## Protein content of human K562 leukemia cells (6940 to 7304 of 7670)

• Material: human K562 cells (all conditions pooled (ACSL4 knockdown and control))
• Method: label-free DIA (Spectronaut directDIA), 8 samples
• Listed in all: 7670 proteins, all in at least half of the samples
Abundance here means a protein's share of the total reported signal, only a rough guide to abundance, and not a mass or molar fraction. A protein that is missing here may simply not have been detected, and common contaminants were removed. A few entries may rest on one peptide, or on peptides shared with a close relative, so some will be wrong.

Rank	Gene	Accession	Protein	Share (ppm)	Seen in
6940	LIMD2	Q9BT23	LIM domain-containing protein 2	2.3	8/8
6941	DCLRE1A	Q6PJP8	DNA cross-link repair 1A protein	2.3	8/8
6942	GALNT6	Q8NCL4	Polypeptide N-acetylgalactosaminyltransferase 6	2.3	8/8
6943	SMIM7	Q9BQ49	Small integral membrane protein 7	2.3	8/8
6944	GPSM1	Q86YR5	G-protein-signaling modulator 1	2.3	8/8
6945	PDE3B	Q13370	cGMP-inhibited 3',5'-cyclic phosphodiesterase 3B	2.3	8/8
6946	N4BP2	Q86UW6	NEDD4-binding protein 2	2.3	8/8
6947	GAS2L1	Q99501	GAS2-like protein 1	2.3	8/8
6948	VANGL1	Q8TAA9	Vang-like protein 1	2.3	8/8
6949	ZDHHC2	Q9UIJ5	Palmitoyltransferase ZDHHC2	2.3	6/8
6950	AGO4	Q9HCK5	Protein argonaute-4	2.3	7/8
6951	FAM53C	Q9NYF3	Protein FAM53C	2.3	7/8
6952	CFAP97	Q9P2B7	Cilia- and flagella-associated protein 97	2.3	8/8
6953	TMEM87B	Q96K49	Transmembrane protein 87B	2.3	8/8
6954	ZNF595	Q8IYB9	Zinc finger protein 595	2.3	6/8
6955	TIMM9	Q9Y5J7	Mitochondrial import inner membrane translocase subunit Tim9	2.3	8/8
6956	UBOX5	O94941	RING finger protein 37	2.3	6/8
6957	ZFAND5	O76080	AN1-type zinc finger protein 5	2.3	8/8
6958	DDX11	Q96FC9	ATP-dependent DNA helicase DDX11	2.3	8/8
6959	MYO5A	Q9Y4I1	Unconventional myosin-Va	2.3	5/8
6960	SENP2	Q9HC62	Sentrin-specific protease 2	2.3	8/8
6961	ENOX2	Q16206	Ecto-NOX disulfide-thiol exchanger 2	2.3	8/8
6962	KBTBD4	Q9NVX7	Kelch repeat and BTB domain-containing protein 4	2.3	6/8
6963	CACUL1	Q86Y37	CDK2-associated and cullin domain-containing protein 1	2.2	8/8
6964	NRDE2	Q9H7Z3	Nuclear exosome regulator NRDE2	2.2	8/8
6965	MYO1E	Q12965	Unconventional myosin-Ie	2.2	8/8
6966	SRD5A3	Q9H8P0	Polyprenal reductase	2.2	8/8
6967	RHBDD3	Q9Y3P4	Rhomboid domain-containing protein 3	2.2	8/8
6968	SORBS3	O60504	Vinexin	2.2	8/8
6969	HPS3	Q969F9	BLOC-2 complex member HPS3	2.2	8/8
6970	NEU3	Q9UQ49	Sialidase-3	2.2	8/8
6971	DEPDC5	O75140	GATOR1 complex protein DEPDC5	2.2	8/8
6972	CFP	P27918	Properdin	2.2	4/8
6973	FAM210B	Q96KR6	Protein FAM210B, mitochondrial	2.2	8/8
6974	LMBRD2	Q68DH5	G-protein coupled receptor-associated protein LMBRD2	2.2	8/8
6975	TADA2A	O75478	Transcriptional adapter 2-alpha	2.2	6/8
6976	TRMT10A	Q8TBZ6	tRNA methyltransferase 10 homolog A	2.2	8/8
6977	GBA2	Q9HCG7	Non-lysosomal glucosylceramidase	2.2	8/8
6978	TMED3	Q9Y3Q3	Transmembrane emp24 domain-containing protein 3	2.2	8/8
6979	PLEKHB2	Q96CS7	Pleckstrin homology domain-containing family B member 2	2.2	7/8
6980	PEA15	Q15121	Astrocytic phosphoprotein PEA-15	2.2	8/8
6981	CLN8	Q9UBY8	Protein CLN8	2.2	7/8
6982	SVBP	Q8N300	Small vasohibin-binding protein	2.2	7/8
6983	VWDE	Q8N2E2	von Willebrand factor D and EGF domain-containing protein	2.2	7/8
6984	ZAP70	P43403	Tyrosine-protein kinase ZAP-70	2.2	8/8
6985	HEATR5A	Q86XA9	HEAT repeat-containing protein 5A	2.2	8/8
6986	YBX2	Q9Y2T7	Y-box-binding protein 2	2.2	8/8
6987	PRKCH/PRKCE	P24723	Protein kinase C eta type	2.2	5/8
6988	PALD1	Q9ULE6	Paladin	2.2	7/8
6989	CEP41	Q9BYV8	Centrosomal protein of 41 kDa	2.2	8/8
6990	SKIC3	Q6PGP7	Superkiller complex protein 3	2.2	8/8
6991	MMACHC	Q9Y4U1	Cyanocobalamin reductase / alkylcobalamin dealkylase	2.2	8/8
6992	IQCB1	Q15051	IQ calmodulin-binding motif-containing protein 1	2.2	8/8
6993	HLA-C	P10321	HLA class I histocompatibility antigen, C alpha chain	2.2	7/8
6994	FERRY3	Q9NQ89	Ferry endosomal RAB5 effector complex subunit 3	2.2	8/8
6995	PLEKHA3	Q9HB20	Pleckstrin homology domain-containing family A member 3	2.2	7/8
6996	F2RL3	Q96RI0	Proteinase-activated receptor 4	2.2	7/8
6997	PTRHD1	Q6GMV3	Putative peptidyl-tRNA hydrolase PTRHD1	2.2	8/8
6998	CNNM4	Q6P4Q7	Metal transporter CNNM4	2.2	8/8
6999	C9orf72	Q96LT7	Guanine nucleotide exchange factor C9orf72	2.2	8/8
7000	HROB	Q8N3J3	Homologous recombination OB-fold protein	2.1	8/8
7001	MTERF4	Q7Z6M4	Transcription termination factor 4, mitochondrial	2.1	8/8
7002	FAM193A	P78312	Protein FAM193A	2.1	8/8
7003	DVL3	Q92997	Segment polarity protein dishevelled homolog DVL-3	2.1	8/8
7004	SAMD4B	Q5PRF9	Protein Smaug homolog 2	2.1	8/8
7005	AP1S3	Q96PC3	AP-1 complex subunit sigma-3	2.1	6/8
7006	UNC13C	Q8NB66	Protein unc-13 homolog C	2.1	8/8
7007	MFI	Q8NCR3	Protein MFI	2.1	8/8
7008	DHRSX	Q8N5I4	Polyprenol dehydrogenase	2.1	8/8
7009	RAD54L	Q92698	DNA repair and recombination protein RAD54-like	2.1	8/8
7010	BMX	P51813	Cytoplasmic tyrosine-protein kinase BMX	2.1	6/8
7011	GPRC5C	Q9NQ84	G-protein coupled receptor family C group 5 member C	2.1	6/8
7012	ICE1	Q9Y2F5	Little elongation complex subunit 1	2.1	8/8
7013	SLC22A4	Q9H015	Solute carrier family 22 member 4	2.1	8/8
7014	ADAM15	Q13444	Disintegrin and metalloproteinase domain-containing protein 15	2.1	8/8
7015	LONRF2	Q1L5Z9	LON peptidase N-terminal domain and RING finger protein 2	2.1	8/8
7016	GLCCI1	Q86VQ1	Glucocorticoid-induced transcript 1 protein	2.1	7/8
7017	VANGL2	Q9ULK5	Vang-like protein 2	2.1	8/8
7018	CERS6	Q6ZMG9	Ceramide synthase 6	2.1	8/8
7019	VHL	P40337	von Hippel-Lindau disease tumor suppressor	2.1	7/8
7020	SLC41A3	Q96GZ6	Solute carrier family 41 member 3	2.1	7/8
7021	CTNNB1	P35222	Catenin beta-1	2.1	6/8
7022	KIF21B	O75037	Kinesin-like protein KIF21B	2.1	8/8
7023	LRIG2	O94898	Leucine-rich repeats and immunoglobulin-like domains protein 2	2.1	7/8
7024	GZF1	Q9H116	GDNF-inducible zinc finger protein 1	2.1	8/8
7025	GMCL1	Q96IK5	Germ cell-less protein-like 1	2.1	8/8
7026	EXTL3	O43909	Exostosin-like 3	2.1	7/8
7027	ZDHHC7	Q9NXF8	Palmitoyltransferase ZDHHC7	2.1	5/8
7028	RIN3	Q8TB24	Ras and Rab interactor 3	2.1	8/8
7029	SATB1	Q01826	DNA-binding protein SATB1	2.1	6/8
7030	RNPC3	Q96LT9	RNA-binding region-containing protein 3	2.1	8/8
7031	MIS12	Q9H081	Protein MIS12 homolog	2.1	6/8
7032	ZC3H12A	Q5D1E8	Endoribonuclease ZC3H12A	2.1	8/8
7033	UTS2	O95399	Urotensin-2	2.1	8/8
7034	SFR1	Q86XK3	Swi5-dependent recombination DNA repair protein 1 homolog	2	8/8
7035	NAGPA	Q9UK23	N-acetylglucosamine-1-phosphodiester alpha-N-acetylglucosaminidase	2	8/8
7036	OPHN1	O60890	Oligophrenin-1	2	7/8
7037	DCAF10	Q5QP82	DDB1- and CUL4-associated factor 10	2	8/8
7038	RAB31	Q13636	Ras-related protein Rab-31	2	8/8
7039	NDST1	P52848	Bifunctional heparan sulfate N-deacetylase/N-sulfotransferase 1	2	8/8
7040	PROSER1	Q86XN7	Proline and serine-rich protein 1	2	8/8
7041	F8A1	P23610	40-kDa huntingtin-associated protein	2	8/8
7042	CCNF	P41002	Cyclin-F	2	8/8
7043	SGPP1	Q9BX95	Sphingosine-1-phosphate phosphatase 1	2	8/8
7044	CENPA	P49450	Histone H3-like centromeric protein A	2	8/8
7045	SLC19A2	O60779	Thiamine transporter 1	2	8/8
7046	KLHL6	Q8WZ60	Kelch-like protein 6	2	7/8
7047	ANPEP	P15144	Aminopeptidase N	2	7/8
7048	CUL7	Q14999	Cullin-7	2	8/8
7049	ABRACL	Q9P1F3	Costars family protein ABRACL	2	8/8
7050	SLC4A1	P02730	Band 3 anion transport protein	2	8/8
7051	ADARB1	P78563	Double-stranded RNA-specific editase 1	2	6/8
7052	FMNL3	Q8IVF7	Formin-like protein 3	2	8/8
7053	NEURL4	Q96JN8	Neuralized-like protein 4	2	8/8
7054	KLF13	Q9Y2Y9	Krueppel-like factor 13	2	8/8
7055	MTCL1	Q9Y4B5	Microtubule cross-linking factor 1	2	6/8
7056	PRNP	P04156	Major prion protein	2	8/8
7057	SDR39U1	Q9NRG7	Epimerase family protein SDR39U1	2	8/8
7058	HDAC10	Q969S8	Polyamine deacetylase HDAC10	2	8/8
7059	PLA2G12A	Q9BZM1	Group XIIA secretory phospholipase A2	2	8/8
7060	DGCR2	P98153	Integral membrane protein DGCR2/IDD	2	8/8
7061	DHRS9	Q9BPW9	Dehydrogenase/reductase SDR family member 9	2	5/8
7062	PANK1	Q8TE04	Pantothenate kinase 1	2	7/8
7063	NOTCH1	P46531	Neurogenic locus notch homolog protein 1	2	7/8
7064	RET	P07949	Proto-oncogene tyrosine-protein kinase receptor Ret	2	5/8
7065	LONRF3	Q496Y0	LON peptidase N-terminal domain and RING finger protein 3	2	8/8
7066	SCAP	Q12770	Sterol regulatory element-binding protein cleavage-activating protein	2	8/8
7067	CFAP36	Q96G28	Cilia- and flagella-associated protein 36	2	7/8
7068	FAM234B	A2RU67	Protein FAM234B	2	8/8
7069	FAAP100	Q0VG06	Fanconi anemia core complex-associated protein 100	2	8/8
7070	ZNF692	Q9BU19	Zinc finger protein 692	2	5/8
7071	SEMA4B	Q9NPR2	Semaphorin-4B	2	8/8
7072	KIF1C	O43896	Kinesin-like protein KIF1C	2	8/8
7073	GON7	Q9BXV9	EKC/KEOPS complex subunit GON7	2	6/8
7074	AKAP13	Q12802	A-kinase anchor protein 13	2	6/8
7075	MSL3	Q8N5Y2	MSL complex subunit 3	2	8/8
7076	ITM2B	Q9Y287	Integral membrane protein 2B	1.9	8/8
7077	PRKX	P51817	cAMP-dependent protein kinase catalytic subunit PRKX	1.9	7/8
7078	STAB1	Q9NY15	Stabilin-1	1.9	7/8
7079	TXNDC16	Q9P2K2	Thioredoxin domain-containing protein 16	1.9	8/8
7080	PAQR8	Q8TEZ7	Membrane progestin receptor beta	1.9	6/8
7081	TNFAIP8L1	Q8WVP5	Tumor necrosis factor alpha-induced protein 8-like protein 1	1.9	7/8
7082	TMCO6	Q96DC7	Transmembrane and coiled-coil domain-containing protein 6	1.9	8/8
7083	ZNF770	Q6IQ21	Zinc finger protein 770	1.9	8/8
7084	FAM107B	Q9H098	Protein FAM107B	1.9	8/8
7085	JADE2	Q9NQC1	E3 ubiquitin-protein ligase Jade-2	1.9	8/8
7086	TTC7A	Q9ULT0	Tetratricopeptide repeat protein 7A	1.9	8/8
7087	ZNF791	Q3KP31	Zinc finger protein 791	1.9	8/8
7088	NF2	P35240	Merlin	1.9	6/8
7089	FBH1	Q8NFZ0	F-box DNA helicase 1	1.9	8/8
7090	ENSEMBL:ENSBTAP00000032840	ENSEMBL:ENSBTAP00000032840	taurus) similar to apolipoprotein B, partial	1.9	8/8
7091	BICRA	Q9NZM4	BRD4-interacting chromatin-remodeling complex-associated protein	1.9	8/8
7092	ST3GAL4	Q11206	CMP-N-acetylneuraminate-beta-galactosamide-alpha-2,3-sialyltransferase 4	1.9	8/8
7093	ENSEMBL:ENSBTAP00000018574	ENSEMBL:ENSBTAP00000018574	taurus) 55 kDa protein	1.9	8/8
7094	SDHAF2	Q9NX18	Succinate dehydrogenase assembly factor 2, mitochondrial	1.9	8/8
7095	PIMREG	Q9BSJ6	Protein PIMREG	1.9	5/8
7096	TPCN1	Q9ULQ1	Two pore channel protein 1	1.9	8/8
7097	PDP1	Q9P0J1	[Pyruvate dehydrogenase [acetyl-transferring]]-phosphatase 1, mitochondrial	1.9	8/8
7098	DHRS2	Q13268	Dehydrogenase/reductase SDR family member 2, mitochondrial	1.9	8/8
7099	ABHD3	Q8WU67	Phospholipase ABHD3	1.9	8/8
7100	PHF1	O43189	PHD finger protein 1	1.9	6/8
7101	ITGB1BP1	O14713	Integrin beta-1-binding protein 1	1.9	6/8
7102	GLT8D1	Q68CQ7	Glycosyltransferase 8 domain-containing protein 1	1.9	4/8
7103	USP37	Q86T82	Ubiquitin carboxyl-terminal hydrolase 37	1.9	8/8
7104	TAFAZZIN	Q16635	Tafazzin	1.9	8/8
7105	CR1	P17927	Complement receptor type 1	1.9	7/8
7106	STAG3	Q9UJ98	Cohesin subunit SA-3	1.8	8/8
7107	SUPT3H	O75486	Transcription initiation protein SPT3 homolog	1.8	7/8
7108	SLC35E2B	P0CK96	Solute carrier family 35 member E2B	1.8	7/8
7109	CCNQ	Q8N1B3	Cyclin-Q	1.8	8/8
7110	ATOX1	O00244	Copper transport protein ATOX1	1.8	7/8
7111	FAM98C	Q17RN3	Protein FAM98C	1.8	8/8
7112	ALG12	Q9BV10	Dol-P-Man:Man(7)GlcNAc(2)-PP-Dol alpha-1,6-mannosyltransferase	1.8	8/8
7113	EDEM2	Q9BV94	ER degradation-enhancing alpha-mannosidase-like protein 2	1.8	7/8
7114	SECISBP2L	Q93073	Selenocysteine insertion sequence-binding protein 2-like	1.8	7/8
7115	EPG5	Q9HCE0	Ectopic P granules protein 5 homolog	1.8	8/8
7116	LMTK2	Q8IWU2	Serine/threonine-protein kinase LMTK2	1.8	8/8
7117	SLC48A1	Q6P1K1	Heme transporter HRG1	1.8	8/8
7118	ITFG1	Q8TB96	T-cell immunomodulatory protein	1.8	8/8
7119	ENSEMBL:ENSBTAP00000024462	ENSEMBL:ENSBTAP00000024462	taurus) 47 kDa protein	1.8	4/8
7120	DYNC2LI1	Q8TCX1	Cytoplasmic dynein 2 light intermediate chain 1	1.8	8/8
7121	KCTD2	Q14681	BTB/POZ domain-containing protein KCTD2	1.8	8/8
7122	SLC25A37	Q9NYZ2	Mitoferrin-1	1.8	4/8
7123	CINP	Q9BW66	Cyclin-dependent kinase 2-interacting protein	1.8	7/8
7124	PDE4A	P27815	3',5'-cyclic-AMP phosphodiesterase 4A	1.8	7/8
7125	GTDC1	Q4AE62	tRNA-queuosine alpha-mannosyltransferase	1.8	6/8
7126	ZMAT2	Q96NC0	Zinc finger matrin-type protein 2	1.8	8/8
7127	JADE1	Q6IE81	Protein Jade-1	1.8	8/8
7128	PTPRS	Q13332	Receptor-type tyrosine-protein phosphatase S	1.8	8/8
7129	MAST4	O15021	Microtubule-associated serine/threonine-protein kinase 4	1.8	7/8
7130	PABPC3	Q9H361	Polyadenylate-binding protein 3	1.8	7/8
7131	ZNF823	P16415	Zinc finger protein 823	1.8	6/8
7132	RALGAPA1	Q6GYQ0	Ral GTPase-activating protein subunit alpha-1	1.8	8/8
7133	PPCDC	Q96CD2	Phosphopantothenoylcysteine decarboxylase	1.8	7/8
7134	HMSD	A8MTL9	Serpin-like protein HMSD	1.8	6/8
7135	PHAF1	Q9BSU1	Phagosome assembly factor 1	1.8	6/8
7136	TSC2	P49815	Tuberin	1.8	8/8
7137	ZNF460	Q14592	Zinc finger protein 460	1.7	8/8
7138	XYLT2	Q9H1B5	Xylosyltransferase 2	1.7	8/8
7139	MAP2K6	P52564	Dual specificity mitogen-activated protein kinase kinase 6	1.7	8/8
7140	STARD8	Q92502	StAR-related lipid transfer protein 8	1.7	8/8
7141	EVL	Q9UI08	Ena/VASP-like protein	1.7	8/8
7142	SPINDOC	Q9BUA3	Spindlin interactor and repressor of chromatin-binding protein	1.7	8/8
7143	AIG1	Q9NVV5	Androgen-induced gene 1 protein	1.7	6/8
7144	VEZT	Q9HBM0	Vezatin	1.7	8/8
7145	ZNF655	Q8N720	Zinc finger protein 655	1.7	8/8
7146	NR2C1	P13056	Nuclear receptor subfamily 2 group C member 1	1.7	5/8
7147	TFDP2	Q14188	Transcription factor Dp-2	1.7	8/8
7148	ZFYVE21	Q9BQ24	Zinc finger FYVE domain-containing protein 21	1.7	5/8
7149	CPAP	Q9HC77	Centrosomal P4.1-associated protein	1.7	8/8
7150	ZER1	Q7Z7L7	Protein zer-1 homolog	1.7	8/8
7151	BTN2A1	Q7KYR7	Butyrophilin subfamily 2 member A1	1.7	8/8
7152	SIDT2	Q8NBJ9	SID1 transmembrane family member 2	1.7	7/8
7153	UBA52	P62987	Ubiquitin-ribosomal protein eL40 fusion protein	1.7	8/8
7154	SHPRH	Q149N8	E3 ubiquitin-protein ligase SHPRH	1.7	8/8
7155	CAMK1	Q14012	Calcium/calmodulin-dependent protein kinase type 1	1.7	8/8
7156	ST3GAL2	Q16842	CMP-N-acetylneuraminate-beta-galactosamide-alpha-2,3-sialyltransferase 2	1.7	7/8
7157	GNA12	Q03113	Guanine nucleotide-binding protein subunit alpha-12	1.7	5/8
7158	POLR2D	O15514	DNA-directed RNA polymerase II subunit RPB4	1.7	8/8
7159	FOXRED2	Q8IWF2	FAD-dependent oxidoreductase domain-containing protein 2	1.7	8/8
7160	YAF2	Q8IY57	YY1-associated factor 2	1.7	8/8
7161	NUBPL	Q8TB37	Iron-sulfur cluster transfer protein NUBPL	1.7	8/8
7162	HECA	Q9UBI9	Headcase protein homolog	1.7	7/8
7163	LMO7	Q8WWI1	LIM domain only protein 7	1.7	7/8
7164	PON1	P27169	Serum paraoxonase/arylesterase 1	1.7	8/8
7165	FKBP7	Q9Y680	Peptidyl-prolyl cis-trans isomerase FKBP7	1.7	6/8
7166	PPRC1	Q5VV67	Peroxisome proliferator-activated receptor gamma coactivator-related protein 1	1.7	7/8
7167	NEK3	P51956	Serine/threonine-protein kinase Nek3	1.7	8/8
7168	CCDC28B	Q9BUN5	Coiled-coil domain-containing protein 28B	1.7	8/8
7169	IRF2	P14316	Interferon regulatory factor 2	1.7	7/8
7170	AP5S1	Q9NUS5	AP-5 complex subunit sigma-1	1.7	5/8
7171	WT1	P19544	Wilms tumor protein	1.7	6/8
7172	TMEM131L	A2VDJ0	Transmembrane protein 131-like	1.7	8/8
7173	LRRC71	Q8N4P6	Leucine-rich repeat-containing protein 71	1.7	6/8
7174	GSTM4	Q03013	Glutathione S-transferase Mu 4	1.6	7/8
7175	PROX1	Q92786	Prospero homeobox protein 1	1.6	5/8
7176	ZNF544	Q6NX49	Zinc finger protein 544	1.6	8/8
7177	LPIN2	Q92539	Phosphatidate phosphatase LPIN2	1.6	8/8
7178	BCAS3	Q9H6U6	BCAS3 microtubule associated cell migration factor	1.6	8/8
7179	ARID4A	P29374	AT-rich interactive domain-containing protein 4A	1.6	8/8
7180	PCGF2	P35227	Polycomb group RING finger protein 2	1.6	6/8
7181	DMWD	Q09019	Dystrophia myotonica WD repeat-containing protein	1.6	8/8
7182	TMEM269	A0A1B0GVZ9	Transmembrane protein 269	1.6	8/8
7183	EID2	Q8N6I1	EP300-interacting inhibitor of differentiation 2	1.6	6/8
7184	EGFL7	Q9UHF1	Epidermal growth factor-like protein 7	1.6	4/8
7185	OPTN	Q96CV9	Optineurin	1.6	8/8
7186	DNAJA4	Q8WW22	DnaJ homolog subfamily A member 4	1.6	8/8
7187	ADCK5	Q3MIX3	Uncharacterized aarF domain-containing protein kinase 5	1.6	7/8
7188	MKRN3	Q13064	E3 ubiquitin-protein ligase makorin-3	1.6	7/8
7189	RWDD2B	P57060	RWD domain-containing protein 2B	1.6	7/8
7190	ZNF644	Q9H582	Zinc finger protein 644	1.6	8/8
7191	SSH2	Q76I76	Protein phosphatase Slingshot homolog 2	1.6	8/8
7192	AVEN	Q9NQS1	Cell death regulator Aven	1.6	8/8
7193	RAB43	Q86YS6	Ras-related protein Rab-43	1.6	8/8
7194	YJU2B	P13994	Probable splicing factor YJU2B	1.6	8/8
7195	CLEC2B	Q92478	C-type lectin domain family 2 member B	1.6	4/8
7196	UQCC4	Q4G0I0	Ubiquinol-cytochrome c reductase complex assembly factor 4	1.6	8/8
7197	CSNK1G2	P78368	Casein kinase I isoform gamma-2	1.6	6/8
7198	SERINC3	Q13530	Serine incorporator 3	1.6	6/8
7199	DTX3L	Q8TDB6	E3 ubiquitin-protein ligase DTX3L	1.6	8/8
7200	BRMS1L	Q5PSV4	Breast cancer metastasis-suppressor 1-like protein	1.6	4/8
7201	TMEM175	Q9BSA9	Endosomal/lysosomal proton channel TMEM175	1.6	8/8
7202	C3	P01024	Complement C3	1.6	7/8
7203	ABLIM1	O14639	Actin-binding LIM protein 1	1.6	7/8
7204	BACH1	O14867	Transcription regulator protein BACH1	1.6	8/8
7205	FUT11	Q495W5	GDP-fucose protein O-fucosyltransferase 4	1.6	7/8
7206	SP110	Q9HB58	Sp110 nuclear body protein	1.6	7/8
7207	ITGAL	P20701	Integrin alpha-L	1.6	7/8
7208	FARP1	Q9Y4F1	FERM, ARHGEF and pleckstrin domain-containing protein 1	1.6	5/8
7209	TAPBPL	Q9BX59	Tapasin-related protein	1.6	4/8
7210	SNAPC3	Q92966	snRNA-activating protein complex subunit 3	1.6	8/8
7211	RAP2A	P10114	Ras-related protein Rap-2a	1.6	8/8
7212	TRDMT1	O14717	tRNA (cytosine(38)-C(5))-methyltransferase	1.6	6/8
7213	ZBTB40	Q9NUA8	Zinc finger and BTB domain-containing protein 40	1.6	8/8
7214	ARHGAP11A	Q6P4F7	Rho GTPase-activating protein 11A	1.6	8/8
7215	LAMC1	P11047	Laminin subunit gamma-1	1.6	8/8
7216	MIB2	Q96AX9	E3 ubiquitin-protein ligase MIB2	1.6	7/8
7217	PWWP3A	Q2TAK8	PWWP domain-containing DNA repair factor 3A	1.5	6/8
7218	RNF41	Q9H4P4	E3 ubiquitin-protein ligase NRDP1	1.5	5/8
7219	SPICE1	Q8N0Z3	Spindle and centriole-associated protein 1	1.5	8/8
7220	ZNF274	Q96GC6	Neurotrophin receptor-interacting factor homolog	1.5	8/8
7221	DHX32	Q7L7V1	Putative pre-mRNA-splicing factor ATP-dependent RNA helicase DHX32	1.5	8/8
7222	IKZF4	Q9H2S9	Zinc finger protein Eos	1.5	6/8
7223	SZT2	Q5T011	KICSTOR complex protein SZT2	1.5	8/8
7224	MNT	Q99583	Max-binding protein MNT	1.5	8/8
7225	TTC33	Q6PID6	Tetratricopeptide repeat protein 33	1.5	8/8
7226	TEP1	Q99973	Telomerase protein component 1	1.5	8/8
7227	COX16	Q9P0S2	Cytochrome c oxidase assembly protein COX16 homolog, mitochondrial	1.5	5/8
7228	ZFP1	Q6P2D0	Zinc finger protein 1 homolog	1.5	4/8
7229	DNAJC5	Q9H3Z4	DnaJ homolog subfamily C member 5	1.5	8/8
7230	MSH4	O15457	MutS protein homolog 4	1.5	8/8
7231	PRR14	Q9BWN1	Proline-rich protein 14	1.5	8/8
7232	FILIP1L	Q4L180	Filamin A-interacting protein 1-like	1.5	7/8
7233	NAAA	Q02083	N-acylethanolamine-hydrolyzing acid amidase	1.5	7/8
7234	SKI	P12755	Ski oncogene	1.5	7/8
7235	COMMD9	Q9P000	COMM domain-containing protein 9	1.5	8/8
7236	MYB	P10242	Transcriptional activator Myb	1.5	5/8
7237	PDK4	Q16654	[Pyruvate dehydrogenase (acetyl-transferring)] kinase isozyme 4, mitochondrial	1.5	4/8
7238	KLHL42	Q9P2K6	Kelch-like protein 42	1.5	6/8
7239	TKTL1	P51854	Transketolase-like protein 1	1.5	6/8
7240	SEL1L3	Q68CR1	Protein sel-1 homolog 3	1.5	6/8
7241	LRRIQ1	Q96JM4	Leucine-rich repeat- and IQ domain-containing protein 1	1.5	8/8
7242	CLK4	Q9HAZ1	Dual specificity protein kinase CLK4	1.5	8/8
7243	KLHL21	Q9UJP4	Kelch-like protein 21	1.5	8/8
7244	RAB39A	Q14964	Ras-related protein Rab-39A	1.5	4/8
7245	IFT27	Q9BW83	Intraflagellar transport protein 27 homolog	1.5	5/8
7246	SEPTIN10	Q9P0V9	Septin-10	1.5	8/8
7247	CHD6	Q8TD26	Chromodomain-helicase-DNA-binding protein 6	1.5	7/8
7248	DEDD	O75618	Death effector domain-containing protein	1.5	8/8
7249	ALOX5AP	P20292	Arachidonate 5-lipoxygenase-activating protein	1.5	6/8
7250	ZDHHC21	Q8IVQ6	Palmitoyltransferase ZDHHC21	1.5	7/8
7251	STYX	Q8WUJ0	Serine/threonine/tyrosine-interacting protein	1.5	8/8
7252	WWC2	Q6AWC2	Protein WWC2	1.5	7/8
7253	PHF12	Q96QT6	PHD finger protein 12	1.5	8/8
7254	ZNF224	Q9NZL3	Zinc finger protein 224	1.5	8/8
7255	CKS2	P33552	Cyclin-dependent kinases regulatory subunit 2	1.5	7/8
7256	NEIL3	Q8TAT5	Endonuclease 8-like 3	1.5	6/8
7257	PPP2R3B	Q9Y5P8	Serine/threonine-protein phosphatase 2A regulatory subunit B'' subunit beta	1.5	8/8
7258	TCIRG1	Q13488	V-type proton ATPase 116 kDa subunit a 3	1.5	8/8
7259	FLI1	Q01543	Friend leukemia integration 1 transcription factor	1.5	5/8
7260	MFSD14B	Q5SR56	Hippocampus abundant transcript-like protein 1	1.5	7/8
7261	NEFH	P12036	Neurofilament heavy polypeptide	1.5	8/8
7262	CD320	Q9NPF0	CD320 antigen	1.5	7/8
7263	ANTKMT	Q9BQD7	Adenine nucleotide translocase lysine N-methyltransferase	1.5	6/8
7264	PIGQ	Q9BRB3	Phosphatidylinositol N-acetylglucosaminyltransferase subunit Q	1.4	8/8
7265	SALL2	Q9Y467	Sal-like protein 2	1.4	8/8
7266	CDC26	Q8NHZ8	Anaphase-promoting complex subunit CDC26	1.4	6/8
7267	MLLT10	P55197	Protein AF-10	1.4	7/8
7268	HOMER3	Q9NSC5	Homer protein homolog 3	1.4	5/8
7269	ZNHIT1	O43257	Zinc finger HIT domain-containing protein 1	1.4	6/8
7270	PNPLA4	P41247	Patatin-like phospholipase domain-containing protein 4	1.4	8/8
7271	KRBA1	A5PL33	Protein KRBA1	1.4	8/8
7272	UBASH3A	P57075	Ubiquitin-associated and SH3 domain-containing protein A	1.4	8/8
7273	ATL1	Q8WXF7	Atlastin-1	1.4	4/8
7274	RAD51D	O75771	DNA repair protein RAD51 homolog 4	1.4	8/8
7275	TEAD4	Q15561	Transcriptional enhancer factor TEF-3	1.4	7/8
7276	CCP110	O43303	Centriolar coiled-coil protein of 110 kDa	1.4	8/8
7277	CLYBL	Q8N0X4	Citramalyl-CoA lyase, mitochondrial	1.4	8/8
7278	FBXL6	Q8N531	F-box/LRR-repeat protein 6	1.4	8/8
7279	PCNX3	Q9H6A9	Pecanex-like protein 3	1.4	8/8
7280	BORCS6	Q96GS4	BLOC-1-related complex subunit 6	1.4	8/8
7281	AFAP1L1	Q8TED9	Actin filament-associated protein 1-like 1	1.4	8/8
7282	ZMAT5	Q9UDW3	Zinc finger matrin-type protein 5	1.4	6/8
7283	MYEF2	Q9P2K5	Myelin expression factor 2	1.4	8/8
7284	EPHB6	O15197	Ephrin type-B receptor 6	1.4	8/8
7285	FAM111A	Q96PZ2	Serine protease FAM111A	1.4	6/8
7286	FXN	Q16595	Frataxin, mitochondrial	1.4	7/8
7287	HLA-B	P01889	HLA class I histocompatibility antigen, B alpha chain	1.4	5/8
7288	CEFIP	Q711Q0	Cardiac-enriched FHL2-interacting protein	1.4	8/8
7289	GRAMD4	Q6IC98	GRAM domain-containing protein 4	1.4	8/8
7290	ZNF131	P52739	Zinc finger protein 131	1.4	8/8
7291	CETN3	O15182	Centrin-3	1.4	7/8
7292	ZNF8	P17098	Zinc finger protein 8	1.4	8/8
7293	SDF2	Q99470	Stromal cell-derived factor 2	1.4	8/8
7294	DENND3	A2RUS2	DENN domain-containing protein 3	1.4	6/8
7295	ITGB7	P26010	Integrin beta-7	1.4	7/8
7296	SMIM8	Q96KF7	Small integral membrane protein 8	1.4	6/8
7297	TBC1D14	Q9P2M4	TBC1 domain family member 14	1.4	8/8
7298	GBP1	P32455	Guanylate-binding protein 1	1.3	4/8
7299	APBB2	Q92870	Amyloid beta precursor protein binding family B member 2	1.3	6/8
7300	PHOSPHO2	Q8TCD6	Pyridoxal phosphate phosphatase PHOSPHO2	1.3	6/8
7301	DNASE1L1	P49184	Deoxyribonuclease-1-like 1	1.3	8/8
7302	UNC93B1	Q9H1C4	Protein unc-93 homolog B1	1.3	8/8
7303	CECR2	Q9BXF3	Chromatin remodeling regulator CECR2	1.3	8/8
7304	WDFY4	Q6ZS81	WD repeat- and FYVE domain-containing protein 4	1.3	8/8